CLUAP1 affinity pull-down from domestic pig retina compared with a RAF1 bait control

Tagged CLUAP1 was produced in a cultured mammalian cell line, cleaned of the cell's own binding partners, and then used as bait to capture interacting proteins from pig retina lysate. A tagged RAF1 bait handled the same way was the control. CLUAP1, also called IFT38, belongs to the intraflagellar transport complex B, which carries cargo along cilia; retinal photoreceptors depend on a specialised cilium to build their outer segments.

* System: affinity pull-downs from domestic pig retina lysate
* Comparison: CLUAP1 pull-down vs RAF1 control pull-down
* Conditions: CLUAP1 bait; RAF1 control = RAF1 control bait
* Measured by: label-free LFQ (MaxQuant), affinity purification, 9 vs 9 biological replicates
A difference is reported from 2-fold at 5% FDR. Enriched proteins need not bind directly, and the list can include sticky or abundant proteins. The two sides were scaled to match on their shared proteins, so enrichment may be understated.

Of 37 proteins tested, 4 were enriched.

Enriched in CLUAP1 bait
Symbol,Protein id,Protein,Fold change,q
CLUAP1,A0A287AY82,Clusterin associated protein 1,1600x,0.0003
BBS7,A0A287B0K8,Bardet-Biedl syndrome 7,15x,0.005
BBS1,A0A286ZWI7,Bardet-Biedl syndrome 1 protein,13x,0.01
BBS2,I3LT30,Bardet-Biedl syndrome 2 protein homolog,8.9x,0.01

Besides the bait, the enriched proteins include BBS1, BBS2 and BBS7, core subunits of the BBSome, a ciliary cargo adaptor that travels with intraflagellar transport trains. This fits a link between CLUAP1 and BBSome-mediated ciliary trafficking in photoreceptors. The bait itself sits at the top because it was supplied in large amounts from cultured cells, not from the retina.